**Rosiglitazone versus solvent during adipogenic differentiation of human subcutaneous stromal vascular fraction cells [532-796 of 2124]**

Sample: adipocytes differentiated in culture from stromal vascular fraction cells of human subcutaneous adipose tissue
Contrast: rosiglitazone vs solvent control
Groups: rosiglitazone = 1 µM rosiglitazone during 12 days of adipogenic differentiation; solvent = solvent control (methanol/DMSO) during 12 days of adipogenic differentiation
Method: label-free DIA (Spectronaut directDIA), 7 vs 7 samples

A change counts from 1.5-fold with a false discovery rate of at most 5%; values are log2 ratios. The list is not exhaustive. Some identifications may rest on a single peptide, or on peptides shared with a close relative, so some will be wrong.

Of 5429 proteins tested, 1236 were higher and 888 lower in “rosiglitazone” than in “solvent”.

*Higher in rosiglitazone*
MVK (Mevalonate kinase): +2.4, 7/7 agree; TIMM8B (Mitochondrial import inner membrane translocase subunit Tim8 B): +2.4, 4/4 agree; OXSM (3-oxoacyl-[acyl-carrier-protein] synthase, mitochondrial): +2.4, 7/7 agree; ACAT1 (Acetyl-CoA acetyltransferase, mitochondrial): +2.4, 7/7 agree; SDHB (Succinate dehydrogenase [ubiquinone] iron-sulfur subunit, mitochondrial): +2.4, 7/7 agree; CRAT (Carnitine O-acetyltransferase): +2.4, 7/7 agree; AIFM1 (Apoptosis-inducing factor 1, mitochondrial): +2.4, 7/7 agree; TRAP1 (Heat shock protein 75 kDa, mitochondrial): +2.4, 7/7 agree.
SREBF1 (Sterol regulatory element-binding protein 1): +2.4, 4/4 agree; HSD17B7 (3-keto-steroid reductase/17-beta-hydroxysteroid dehydrogenase 7): +2.3, 4/4 agree; MSMO1 (Methylsterol monooxygenase 1): +2.3, 7/7 agree; DBT (Lipoamide acyltransferase component of branched-chain alpha-keto acid dehydrogenase complex, mitochondrial): +2.3, 7/7 agree; MTCH2 (Mitochondrial carrier homolog 2): +2.3, 7/7 agree; THEM4 (Acyl-coenzyme A thioesterase THEM4): +2.3, 3/3 agree; COQ7 (NADPH-dependent 3-demethoxyubiquinone 3-hydroxylase, mitochondrial): +2.3, 4/4 agree; ATPAF1 (ATP synthase mitochondrial F1 complex assembly factor 1): +2.3, 7/7 agree.
ALDOC (Fructose-bisphosphate aldolase C): +2.3, 7/7 agree; UQCRQ (Cytochrome b-c1 complex subunit 8): +2.3, 7/7 agree; DLD (Dihydrolipoyl dehydrogenase, mitochondrial): +2.3, 7/7 agree; IDI1 (Isopentenyl-diphosphate Delta-isomerase 1): +2.3, 7/7 agree; HIGD1A (HIG1 domain family member 1A, mitochondrial): +2.3, 7/7 agree; NPR1 (Atrial natriuretic peptide receptor 1): +2.3, 7/7 agree; GATD3B (Putative glutamine amidotransferase-like class 1 domain-containing protein 3B, mitochondrial): +2.3, 7/7 agree; ATP5MJ (ATP synthase F(0) complex subunit j, mitochondrial): +2.3, 7/7 agree.
PNKD (Probable thioesterase PNKD): +2.3, 4/4 agree; IDH1 (Isocitrate dehydrogenase [NADP] cytoplasmic): +2.3, 7/7 agree; ME3 (NADP-dependent malic enzyme, mitochondrial): +2.3, 7/7 agree; SDHD (Succinate dehydrogenase [ubiquinone] cytochrome b small subunit, mitochondrial): +2.3, 7/7 agree; PRDX2 (Peroxiredoxin-2): +2.3, 7/7 agree; DGKD (Diacylglycerol kinase delta): +2.3, 5/5 agree; MRPS6 (Small ribosomal subunit protein bS6m): +2.3, 7/7 agree; PPTC7 (Protein phosphatase PTC7 homolog): +2.3, 3/3 agree.
PLA2G2A (Phospholipase A2, membrane associated): +2.3, 6/6 agree; CMC2 (COX assembly mitochondrial protein 2 homolog): +2.3, 6/6 agree; ABCB8 (Mitochondrial potassium channel ATP-binding subunit): +2.2, 7/7 agree; RTN3 (Reticulon-3): +2.2, 7/7 agree; ACADSB (Short/branched chain specific acyl-CoA dehydrogenase, mitochondrial): +2.2, 7/7 agree; CAMK1 (Calcium/calmodulin-dependent protein kinase type 1): +2.2, 7/7 agree; DMAC1 (Distal membrane-arm assembly complex protein 1): +2.2, 3/3 agree; SUCLA2 (Succinate--CoA ligase [ADP-forming] subunit beta, mitochondrial): +2.2, 7/7 agree.
IDH3A (Isocitrate dehydrogenase [NAD] subunit alpha, mitochondrial): +2.2, 7/7 agree; AK4 (Adenylate kinase 4, mitochondrial): +2.2, 7/7 agree; NDUFAF3 (NADH dehydrogenase [ubiquinone] 1 alpha subcomplex assembly factor 3): +2.2, 7/7 agree; KGD4 (Alpha-ketoglutarate dehydrogenase component 4): +2.2, 6/6 agree; ITGA7 (Integrin alpha-7): +2.2, 7/7 agree; ACAD11 (Acyl-CoA dehydrogenase family member 11): +2.2, 6/6 agree; RTN4IP1 (NAD(P)H oxidoreductase RTN4IP1, mitochondrial): +2.2, 6/6 agree; BCKDK (Branched-chain alpha-ketoacid dehydrogenase kinase): +2.2, 7/7 agree.
MRPL10 (Large ribosomal subunit protein uL10m): +2.2, 6/6 agree; FN3K (Fructosamine-3-kinase): +2.2, 4/4 agree; IDH3B (Isocitrate dehydrogenase [NAD] subunit beta, mitochondrial): +2.2, 7/7 agree; RAB3D (Ras-related protein Rab-3D): +2.2, 4/4 agree; DHODH (Dihydroorotate dehydrogenase (quinone), mitochondrial): +2.2, 7/7 agree; DCAF8 (DDB1- and CUL4-associated factor 8): +2.2, 7/7 agree; PARL (Presenilin-associated rhomboid-like protein, mitochondrial): +2.2, 4/4 agree; FAM219B (Protein FAM219B): +2.2, 2/2 agree.
SDR39U1 (Epimerase family protein SDR39U1): +2.2, 7/7 agree; PRUNE2 (Protein prune homolog 2): +2.2, 7/7 agree; MICOS10 (MICOS complex subunit MIC10): +2.2, 7/7 agree; IDH3G (Isocitrate dehydrogenase [NAD] subunit gamma, mitochondrial): +2.2, 7/7 agree; QDPR (Dihydropteridine reductase): +2.1, 7/7 agree; TIMM23 (Mitochondrial import inner membrane translocase subunit Tim23): +2.1, 7/7 agree; TREX1 (Three-prime repair exonuclease 1): +2.1, 6/6 agree; TMLHE (Trimethyllysine dioxygenase, mitochondrial): +2.1, 6/6 agree.
COQ8A (Atypical kinase COQ8A, mitochondrial): +2.1, 6/6 agree; ALDH6A1 (Methylmalonate-semialdehyde/malonate-semialdehyde dehydrogenase [acylating], mitochondrial): +2.1, 7/7 agree; TOMM20 (Mitochondrial import receptor subunit TOM20 homolog): +2.1, 6/6 agree; CLUH (Clustered mitochondria protein homolog): +2.1, 7/7 agree; PNPLA4 (Patatin-like phospholipase domain-containing protein 4): +2.1, 3/3 agree; MGLL (Monoglyceride lipase): +2.1, 7/7 agree; FHL1 (Four and a half LIM domains protein 1): +2.1, 7/7 agree; TACO1 (Translational activator of cytochrome c oxidase 1): +2.1, 7/7 agree.
MRRF (Ribosome-recycling factor, mitochondrial): +2.1, 7/7 agree; TFB2M (Dimethyladenosine transferase 2, mitochondrial): +2.1, 5/5 agree; TIMMDC1 (Complex I assembly factor TIMMDC1, mitochondrial): +2.1, 7/7 agree; ACAD10 (Acyl-CoA dehydrogenase family member 10): +2.1, 7/7 agree; ANGPTL4 (Angiopoietin-related protein 4): +2.1, 6/7 agree; UQCR10 (Cytochrome b-c1 complex subunit 9): +2.1, 7/7 agree; OGDH (2-oxoglutarate dehydrogenase complex component E1): +2.1, 7/7 agree; TXLNG (Gamma-taxilin): +2.1, 5/5 agree.
MAIP1 (m-AAA protease-interacting protein 1, mitochondrial): +2.1, 7/7 agree; MOSPD2 (Motile sperm domain-containing protein 2): +2.0, 7/7 agree; AADAC (Arylacetamide deacetylase): +2.0, 4/4 agree; SUCLG2 (Succinate--CoA ligase [GDP-forming] subunit beta, mitochondrial): +2.0, 7/7 agree; SLC35A4 (SLC35A4 upstream open reading frame protein): +2.0, 7/7 agree; VWA8 (von Willebrand factor A domain-containing protein 8): +2.0, 7/7 agree; SLC25A52 (Mitochondrial nicotinamide adenine dinucleotide transporter SLC25A52): +2.0, 7/7 agree; DARS2 (Aspartate--tRNA ligase, mitochondrial): +2.0, 7/7 agree.
PLRG1 (Pleiotropic regulator 1): +2.0, 5/5 agree; MDH2 (Malate dehydrogenase, mitochondrial): +2.0, 7/7 agree; NDUFAF4 (NADH dehydrogenase [ubiquinone] 1 alpha subcomplex assembly factor 4): +2.0, 7/7 agree; LPIN1 (Phosphatidate phosphatase LPIN1): +2.0, 7/7 agree; TBC1D4 (TBC1 domain family member 4): +2.0, 7/7 agree; HMGCL (Hydroxymethylglutaryl-CoA lyase, mitochondrial): +2.0, 7/7 agree; SARS2 (Serine--tRNA ligase, mitochondrial): +2.0, 7/7 agree; SLC1A3 (Excitatory amino acid transporter 1): +2.0, 7/7 agree.
SLC27A1 (Long-chain fatty acid transport protein 1): +2.0, 7/7 agree; APOO (MICOS complex subunit MIC26): +2.0, 7/7 agree; UQCRC2 (Cytochrome b-c1 complex subunit 2, mitochondrial): +2.0, 7/7 agree; FAM162A (Protein FAM162A): +2.0, 7/7 agree; HSPD1 (60 kDa heat shock protein, mitochondrial): +2.0, 7/7 agree; CLIC6 (Chloride intracellular channel protein 6): +2.0, 7/7 agree; SNTA1 (Alpha-1-syntrophin): +2.0, 5/5 agree; NDUFA4 (Cytochrome c oxidase subunit NDUFA4): +2.0, 7/7 agree.
BCL2L13 (Bcl-2-like protein 13): +2.0, 7/7 agree; NRCAM (Neuronal cell adhesion molecule): +2.0, 7/7 agree; AIFM2 (Ferroptosis suppressor protein 1): +2.0, 7/7 agree; TRMU (Mitochondrial tRNA-specific 2-thiouridylase 1): +2.0, 5/5 agree; TMEM70 (Transmembrane protein 70, mitochondrial): +1.9, 7/7 agree; C4BPA (C4b-binding protein alpha chain): +1.9, 7/7 agree; TMEM97 (Sigma intracellular receptor 2): +1.9, 6/6 agree; STAT5A (Signal transducer and activator of transcription 5A): +1.9, 7/7 agree.
SPRYD4 (SPRY domain-containing protein 4): +1.9, 7/7 agree; GFM1 (Elongation factor G, mitochondrial): +1.9, 7/7 agree; MT-ND3 (NADH-ubiquinone oxidoreductase chain 3): +1.9, 7/7 agree; TARS2 (Threonine--tRNA ligase, mitochondrial): +1.9, 7/7 agree; QPRT (Nicotinate-nucleotide pyrophosphorylase [carboxylating]): +1.9, 7/7 agree; CAV2 (Caveolin-2): +1.9, 7/7 agree; SLC25A4 (ADP/ATP translocase 1): +1.9, 7/7 agree; TSPAN14 (Tetraspanin-14): +1.9, 7/7 agree.
YARS2 (Tyrosine--tRNA ligase, mitochondrial): +1.9, 7/7 agree; ISOC2 (Isochorismatase domain-containing protein 2): +1.9, 7/7 agree; PARS2 (Probable proline--tRNA ligase, mitochondrial): +1.9, 7/7 agree; RIDA (2-iminobutanoate/2-iminopropanoate deaminase): +1.9, 7/7 agree; TMEM175 (Endosomal/lysosomal proton channel TMEM175): +1.9, 5/5 agree; UQCRC1 (Cytochrome b-c1 complex subunit 1, mitochondrial): +1.9, 7/7 agree; SNCG (Gamma-synuclein): +1.9, 7/7 agree; ALDH3B1 (Aldehyde dehydrogenase family 3 member B1): +1.9, 7/7 agree.
GSTM4 (Glutathione S-transferase Mu 4): +1.9, 4/4 agree; GRPEL1 (GrpE protein homolog 1, mitochondrial): +1.9, 7/7 agree; HDHD5 (Haloacid dehalogenase-like hydrolase domain-containing 5): +1.9, 7/7 agree; TSFM (Elongation factor Ts, mitochondrial): +1.9, 7/7 agree.

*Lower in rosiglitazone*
CASP4 (Caspase-4): -1.2, 7/7 agree; PODN (Podocan): -1.2, 5/5 agree; C1orf198 (Uncharacterized protein C1orf198): -1.2, 7/7 agree; PIK3IP1 (Phosphoinositide-3-kinase-interacting protein 1): -1.2, 3/3 agree; COMMD8 (COMM domain-containing protein 8): -1.2, 6/7 agree; AQP1 (Aquaporin-1): -1.2, 7/7 agree; CRIP2 (Cysteine-rich protein 2): -1.2, 7/7 agree; KHDRBS3 (KH domain-containing, RNA-binding, signal transduction-associated protein 3): -1.2, 3/3 agree; FHL3 (Four and a half LIM domains protein 3): -1.2, 6/7 agree; TPM4 (Tropomyosin alpha-4 chain): -1.2, 7/7 agree; PSMB9 (Proteasome subunit beta type-9): -1.2, 7/7 agree; KCTD12 (BTB/POZ domain-containing protein KCTD12): -1.2, 7/7 agree; SLC39A14 (Metal cation symporter ZIP14): -1.2, 6/7 agree; NTM (Neurotrimin): -1.2, 6/6 agree; CIAO2B (Cytosolic iron-sulfur assembly component 2B): -1.2, 6/7 agree; HSPB6 (Heat shock protein beta-6): -1.2, 7/7 agree; GPC6 (Glypican-6): -1.2, 7/7 agree; TMBIM6 (Bax inhibitor 1): -1.2, 6/7 agree; JCAD (Junctional cadherin 5-associated protein): -1.2, 7/7 agree; PHLDB2 (Pleckstrin homology-like domain family B member 2): -1.2, 7/7 agree; PAK1 (Serine/threonine-protein kinase PAK 1): -1.2, 7/7 agree; MAP1LC3A (Microtubule-associated protein 1 light chain 3 alpha): -1.2, 5/6 agree; BLOC1S3 (Biogenesis of lysosome-related organelles complex 1 subunit 3): -1.2, 7/7 agree; MRC2 (C-type mannose receptor 2): -1.2, 7/7 agree; HDGFL2 (Hepatoma-derived growth factor-related protein 2): -1.2, 7/7 agree; SRSF9 (Serine/arginine-rich splicing factor 9): -1.2, 7/7 agree; MAGED2 (Melanoma-associated antigen D2): -1.2, 7/7 agree; PCDH18 (Protocadherin-18): -1.2, 3/3 agree; ZYX (Zyxin): -1.2, 7/7 agree.
CYFIP2 (Cytoplasmic FMR1-interacting protein 2): -1.2, 5/5 agree; PRKG1 (cGMP-dependent protein kinase 1): -1.2, 7/7 agree; OTOG (Otogelin): -1.2, 2/2 agree; KIFAP3 (Kinesin-associated protein 3): -1.2, 4/4 agree; SYNE1 (Nesprin-1): -1.2, 7/7 agree; GPR155 (Lysosomal cholesterol signaling protein): -1.2, 5/7 agree; NEK7 (Serine/threonine-protein kinase Nek7): -1.2, 7/7 agree; COMP (Cartilage oligomeric matrix protein): -1.2, 7/7 agree; PDLIM2 (PDZ and LIM domain protein 2): -1.2, 7/7 agree; PECAM1 (Platelet endothelial cell adhesion molecule): -1.2, 5/6 agree; STMN1 (Stathmin): -1.2, 7/7 agree; SLC7A1 (High affinity cationic amino acid transporter 1): -1.2, 5/5 agree; TNXB (Tenascin-X): -1.2, 4/4 agree; COPZ2 (Coatomer subunit zeta-2): -1.2, 7/7 agree; VASN (Vasorin): -1.2, 7/7 agree; TAGLN2 (Transgelin-2): -1.2, 6/7 agree; PLXDC2 (Plexin domain-containing protein 2): -1.2, 5/5 agree; PPP1R12A (Protein phosphatase 1 regulatory subunit 12A): -1.2, 7/7 agree; SLC36A1 (Proton-coupled amino acid transporter 1): -1.2, 3/3 agree; PCOLCE (Procollagen C-endopeptidase enhancer 1): -1.2, 6/7 agree; MDP1 (Magnesium-dependent phosphatase 1): -1.2, 7/7 agree; SEC24D (Protein transport protein Sec24D): -1.1, 7/7 agree; SEPTIN8 (Septin-8): -1.1, 7/7 agree; NIBAN2 (Protein Niban 2): -1.1, 7/7 agree; PKN1 (Serine/threonine-protein kinase N1): -1.1, 7/7 agree; P3H4 (Endoplasmic reticulum protein SC65): -1.1, 7/7 agree; TSEN34 (tRNA-splicing endonuclease subunit Sen34): -1.1, 5/5 agree; TNC (Tenascin): -1.1, 7/7 agree; BCAM (Basal cell adhesion molecule): -1.1, 5/6 agree.
ANHX (Anomalous homeobox protein): -1.1, 4/4 agree; HMGB2 (High mobility group protein B2): -1.1, 7/7 agree; TGFBI (Transforming growth factor-beta-induced protein ig-h3): -1.1, 6/7 agree; PAFAH1B2 (Platelet-activating factor acetylhydrolase IB subunit alpha2): -1.1, 7/7 agree; CCDC80 (Coiled-coil domain-containing protein 80): -1.1, 7/7 agree; WIPF1 (WAS/WASL-interacting protein family member 1): -1.1, 7/7 agree; SRGAP2 (SLIT-ROBO Rho GTPase-activating protein 2): -1.1, 7/7 agree; ARAP3 (Arf-GAP with Rho-GAP domain, ANK repeat and PH domain-containing protein 3): -1.1, 4/4 agree; SEC14L2 (SEC14-like protein 2): -1.1, 7/7 agree; SGTB (Small glutamine-rich tetratricopeptide repeat-containing protein beta): -1.1, 7/7 agree; CBFB (Core-binding factor subunit beta): -1.1, 7/7 agree; TTYH3 (Protein tweety homolog 3): -1.1, 6/6 agree; CUTA (Protein CutA): -1.1, 6/7 agree; TPD52L1 (Tumor protein D53): -1.1, 4/4 agree; MAP2 (Microtubule-associated protein 2): -1.1, 2/2 agree; SLC43A3 (Equilibrative nucleobase transporter 1): -1.1, 7/7 agree; ANTXR1 (Anthrax toxin receptor 1): -1.1, 7/7 agree; ASAP2 (Arf-GAP with SH3 domain, ANK repeat and PH domain-containing protein 2): -1.1, 6/6 agree; NFATC3 (Nuclear factor of activated T-cells, cytoplasmic 3): -1.1, 7/7 agree; CD44 (CD44 antigen): -1.1, 7/7 agree; HDAC7 (Histone deacetylase 7): -1.1, 7/7 agree; LSM3 (U6 snRNA-associated Sm-like protein LSm3): -1.1, 7/7 agree; MRTFA (Myocardin-related transcription factor A): -1.1, 7/7 agree; CDK1 (Cyclin-dependent kinase 1): -1.1, 6/6 agree; TES (Testin): -1.1, 7/7 agree; ARHGEF10 (Rho guanine nucleotide exchange factor 10): -1.1, 7/7 agree; PAPSS1 (Bifunctional 3'-phosphoadenosine 5'-phosphosulfate synthase 1): -1.1, 7/7 agree; CSF1R (Macrophage colony-stimulating factor 1 receptor): -1.1, 7/7 agree; LIMCH1 (LIM and calponin homology domains-containing protein 1): -1.1, 7/7 agree.
PLXNA1 (Plexin-A1): -1.1, 7/7 agree; HSPA12B (Heat shock 70 kDa protein 12B): -1.1, 4/5 agree; HPF1 (Histone PARylation factor 1): -1.1, 4/4 agree; NT5E (5'-nucleotidase): -1.1, 7/7 agree; RAB27A (Ras-related protein Rab-27A): -1.1, 6/6 agree; BCL10 (B-cell lymphoma/leukemia 10): -1.1, 7/7 agree; AKT3 (RAC-gamma serine/threonine-protein kinase): -1.1, 6/6 agree; PEA15 (Astrocytic phosphoprotein PEA-15): -1.1, 7/7 agree; COL6A2 (Collagen alpha-2(VI) chain): -1.1, 7/7 agree; S1PR2 (Sphingosine 1-phosphate receptor 2): -1.1, 5/5 agree; GPX8 (Probable glutathione peroxidase 8): -1.1, 7/7 agree; HSD17B11 (Estradiol 17-beta-dehydrogenase 11): -1.1, 7/7 agree; MMP2 (72 kDa type IV collagenase): -1.1, 3/3 agree; SPP2 (Secreted phosphoprotein 24): -1.1, 4/4 agree; MYO9B (Unconventional myosin-IXb): -1.0, 7/7 agree; FLNA (Filamin-A): -1.0, 7/7 agree; CYGB (Cytoglobin): -1.0, 7/7 agree; ITGA1 (Integrin alpha-1): -1.0, 7/7 agree; LCORL (Ligand-dependent nuclear receptor corepressor-like protein): -1.0, 6/7 agree; AFM (Afamin): -1.0, 7/7 agree; GYPC (Glycophorin-C): -1.0, 4/4 agree; NMI (N-myc-interactor): -1.0, 7/7 agree; ATL1 (Atlastin-1): -1.0, 7/7 agree; ARHGEF17 (Rho guanine nucleotide exchange factor 17): -1.0, 7/7 agree; TUBB (Tubulin beta chain): -1.0, 7/7 agree; FKBP10 (Peptidyl-prolyl cis-trans isomerase FKBP10): -1.0, 7/7 agree; PLBD2 (Putative phospholipase B-like 2): -1.0, 7/7 agree; PIP4K2A (Phosphatidylinositol 5-phosphate 4-kinase type-2 alpha): -1.0, 7/7 agree; SLC1A5 (Neutral amino acid transporter B(0)): -1.0, 7/7 agree.
PYCARD (Apoptosis-associated speck-like protein containing a CARD): -1.0, 6/7 agree; SLC2A3 (Solute carrier family 2, facilitated glucose transporter member 3): -1.0, 7/7 agree; UBQLN1 (Ubiquilin-1): -1.0, 6/7 agree; CTSB (Cathepsin B): -1.0, 7/7 agree; SPATS2 (Spermatogenesis-associated serine-rich protein 2): -1.0, 4/4 agree; SH3BP4 (SH3 domain-binding protein 4): -1.0, 7/7 agree; PEAK1 (Inactive tyrosine-protein kinase PEAK1): -1.0, 7/7 agree; TWSG1 (Twisted gastrulation protein homolog 1): -1.0, 4/4 agree; EFHD1 (EF-hand domain-containing protein D1): -1.0, 7/7 agree; SF3B4 (Splicing factor 3B subunit 4): -1.0, 5/5 agree; FARP1 (FERM, ARHGEF and pleckstrin domain-containing protein 1): -1.0, 7/7 agree; ANXA3 (Annexin A3): -1.0, 7/7 agree; HDLBP (Vigilin): -1.0, 7/7 agree; DEK (Protein DEK): -1.0, 7/7 agree; IFRD1 (Interferon-related developmental regulator 1): -1.0, 4/4 agree; SIPA1 (Signal-induced proliferation-associated protein 1): -1.0, 7/7 agree; BRD3 (Bromodomain-containing protein 3): -1.0, 3/3 agree.